MRN complex-interacting protein (MRNIP), Homo sapiens

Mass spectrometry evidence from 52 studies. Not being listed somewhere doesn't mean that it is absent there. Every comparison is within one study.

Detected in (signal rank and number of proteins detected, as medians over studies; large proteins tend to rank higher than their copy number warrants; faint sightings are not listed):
- 2-cell embryo [no. 2900 of 6100 (1 study)]
- Merkel cell carcinoma xenograft tumor (Homo sapiens with Mus musculus) [no. 4800 of 11000 (1 study)]
- cerebral organoids [no. 3900 of 6100 (1 study)]
- germinal vesicle oocytes [no. 3900 of 6000 (1 study)]
- HEK293T cells [no. 4600 of 7600 (5 studies, 2500 to 5700)]
- induced pluripotent stem cells [no. 4700 of 7900 (1 study)]
- medulloblastoma [no. 4900 of 8200 (1 study)]
- medulloblastoma tumor [no. 4900 of 8300 (1 study)]
- NCI-H929 cells [no. 5100 of 8500 (1 study)]
- MCF7 cells [no. 4900 of 7400 (2 studies)]
- mobilized peripheral blood CD34+ cells [no. 5200 of 8300 (1 study)]
- cancer cell lines [no. 4900 of 7300 (1 study)]
- SEM cells [no. 5300 of 8100 (1 study)]
- MDA-MB-468 cells [no. 6200 of 11000 (1 study)]
- HEK293 cells [no. 5200 of 7700 (3 studies, 4800 to 7500)]
- iPSC-derived neurons [no. 5400 of 8200 (2 studies, 5300 to 5500)]
- JJN-3 cells [no. 5500 of 8400 (1 study)]
- HFFF-TERT fibroblasts (Homo sapiens with Human betaherpesvirus 5) [no. 5300 of 7800 (1 study)]
- HMy2.C1R cells [no. 5400 of 7700 (1 study)]
- PANC-1 cells [no. 5500 of 7800 (1 study)]
- prostate cancer cells [no. 6200 of 9600 (1 study)]
- MM.1S cells [no. 5800 of 8300 (1 study)]
- HCT116 cells [no. 6900 of 11000 (1 study)]
- SK-MEL-28 cells [no. 7400 of 11000 (1 study)]

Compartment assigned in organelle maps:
- nucleus [U2OS cells, NCI-H1568 cells, NCI-H1975 cells, NCI-H2009 cells]

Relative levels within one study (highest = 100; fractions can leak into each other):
- MCF7 cells 100, LCC2 cells 91, HCC1937 cells 64, HCC1187 cells 63, down to BT-549 cells 36
- CAL-51 cells 100, HCC1143 cells 70, MCF7 cells 68, HCC38 cells 68, down to HCC1419 cells 36
- MDA-MB-468 cells 100, HCC1599 cells 74, MDA-MB-231 cells 49, HCC1937 cells 49, down to BT-549 cells 29
- NALM-16 cells 100, MHH-CALL-2 cells 92, COG-LL-319h cells 84, COG-LL-402h cells 81, down to ALL-SIL cells 30

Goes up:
- human HEK293T cells | chronic heat stress 39 °C for 4 days vs 37 °C, Hsp90α knockout | 1.5× (n=3)
- human induced pluripotent stem cells 201B7 vs human dermal fibroblasts HDF1388 in culture | iPSC 201B7 vs parental dermal fibroblasts | 2.5× (n=3)

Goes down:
- human A375 melanoma cells | riboflavin-deficient vs 1 µM riboflavin medium, 96 h | 1.5× (n=5)
- human A375 melanoma cells | riboflavin-deficient vs 1 µM riboflavin medium, 144 h | 1.6× (n=5)
- primary B cells isolated from human peripheral blood and cultured | EBV infection (2 days) vs uninfected | 2.5× (n=3)
- primary B cells isolated from human peripheral blood and cultured | EBV infection (4 days) vs uninfected | 2.1× (n=3)
- primary B cells isolated from human peripheral blood and cultured | EBV infection (7 days) vs uninfected | 1.9× (n=3)
- cultured human cells | covalent PIN1 inhibitor CL71 vs DMSO | 1.6× (n=2)
- cultured human cells | covalent PIN1 inhibitor CL74 vs DMSO | 1.4× (n=2)
- FACS-sorted erythroid cells from in vitro differentiation of human CD34+ hematopoietic stem and progenitor cells | polychromatophilic stage vs late basophilic stage | 1.7× (n=4)
- human HEK293T cells | MG132 vs DMSO in complete medium | 1.9× (n=4)
- human HEK293T cells | MG132 vs DMSO in cysteine-free medium | 1.9× (n=4)
- human HMC3 microglial cells | Torin2 (24 h) vs DMSO | 2× (n=3)
- proliferative early-passage human IMR90 lung fibroblasts | DMAG-17 (3 days) vs untreated | 1.8× (n=3)
- human induced pluripotent stem cells differentiated into keratinocytes in culture | day 17 of differentiation vs day 0 | 1.7× (n=5)
- human iPSC-derived (KOLF2.1J) neurons differentiated for 21 days | HSV-1 (MOI 1, 5 days) vs mock infection | quantified only in mock 5 d (n=3)
- human Ff-I01 iPSCs differentiated into hepatocyte-like cells in 2D culture | day 17 of differentiation vs day 0 iPSCs | 7.3× (n=2)
- human Ff-I01 iPSCs differentiated into hepatocyte-like cells in 2D culture | day 21 of differentiation vs day 0 iPSCs | 4.5× (n=3)
- human K562 cells | 10-fold excess cysteine vs complete medium (24 h) | 2.7× (n=4)
- human LNCaP cells | compound T (48 h) vs DMSO | 1.9× (n=3)
- human MCF7 breast cancer cells | tamoxifen-resistant (TAMR) vs parental, both serum-starved and unstimulated | 2.3× (n=3)
- human MCF7 breast cancer cells | long-term estrogen-deprived (LTED) cells in their own estrogen-free medium vs parental cells in normal medium | 1.8× (n=3)
- human MCF7 breast cancer cells | long-term estrogen deprivation vs parental regular medium | 2.2× (n=3)
- human MM.1S multiple myeloma cells | E14 (1 µM, 18 h) vs DMSO | 1.7× (n=4)
- human PaTu-8902 pancreatic cancer cells | 5 uM brequinar (24 h) vs DMSO | 1.3× (n=3)
- human PC3 cells | compound T (48 h) vs DMSO | 1.6× (n=3)
- human ReNcell neural stem cells differentiated into neurons | day 8 vs day 0 of neuronal induction, 2D culture | 1.3× (n=2)
- human ReNcell neural stem cells differentiated into neurons | day 18 vs day 0 of neuronal induction, 2D culture | 1.4× (n=2)
- human ReNcell neural stem cells differentiated into neurons | day 8 vs day 0 of neuronal induction, 3D culture | 1.5× (n=2)

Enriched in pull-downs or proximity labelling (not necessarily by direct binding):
- Strep affinity pull-downs from human HEK293T cells | TwinStrep-AMPK alpha1 pull-down vs vector control pull-down | 11× (n=3)
- human 293T cells | organic solvent extraction followed by Ti4+-IMAC capture vs total cell lysate | quantified only in Ti4+-IMAC capture (n=3)
- neutravidin pull-downs of biotinylated proteins from human NB4 cells expressing BirA ligase | C/EBPα p30-BirA vs BirA alone | quantified only in p30-BirA (n=4)
- BioID proximity-labelled proteins from human T-REx HEK293 cells | NS4A BioID vs negative control | 5.8× (n=4)

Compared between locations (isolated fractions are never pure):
- laser-microdissected epithelial cells from human fallopian tube lesions and high-grade serous carcinoma | FOXJ1-positive vs FOXJ1-negative epithelium | 2.8× higher (n=25)

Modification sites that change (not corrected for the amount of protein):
- S193 phosphorylation (Q6NTE8): human BL-2 Burkitt lymphoma cells | 30 min anti-IgM stimulation vs unstimulated, both with DMSO solvent | 1.4× lower (n=2)
- S193 phosphorylation (Q6NTE8): human SU-DHL-4 cells | additional 10% serum (10 min) vs untreated | 26× lower (n=4)
- S217 phosphorylation (Q6NTE8): human cardiac myocytes (HCM) in culture | 10% serum (10 min) vs untreated | 7.8× higher (n=4)
- S217 phosphorylation (Q6NTE8): human ML-1 cells | 10% serum (10 min) vs untreated | 8.1× higher (n=4)
- S217 phosphorylation (Q6NTE8): human pancreatic ductal adenocarcinoma cells | copanlisib plus subasumstat (24 h) vs vehicle control (24 h) | 2.9× higher (n=3)
- S79 phosphorylation (Q6NTE8): human SU-DHL-4 cells | additional 10% serum (10 min) vs untreated | 3.9× higher (n=4)